## SAOUHSC_00060 (PhoU domain-containing protein) in Staphylococcus aureus

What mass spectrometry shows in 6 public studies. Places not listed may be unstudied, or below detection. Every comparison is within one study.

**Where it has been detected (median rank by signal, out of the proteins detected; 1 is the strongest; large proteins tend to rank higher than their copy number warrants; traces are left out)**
  cultured cells  rank 910 of 1600 (4 studies, 840 to 1000)

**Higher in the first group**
  A549 cell infection environment vs TSB medium [ciprofloxacin-sensitive Staphylococcus aureus (strain NCTC 8325 background)]: 2.3× (n=3)
  monensin-resistant mutant 2 vs susceptible parent strain [Staphylococcus aureus USA300 JE2 strains grown in Mueller-Hinton broth]: 1.5× (n=2)
  monensin-resistant mutant 3 vs susceptible parent strain [Staphylococcus aureus USA300 JE2 strains grown in Mueller-Hinton broth]: 1.5× (n=2)

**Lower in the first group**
  sorafenib-resistant isolate (3rd) vs wild type [Staphylococcus aureus NCTC 8325 cells grown in B medium]: 2.7× (n=4)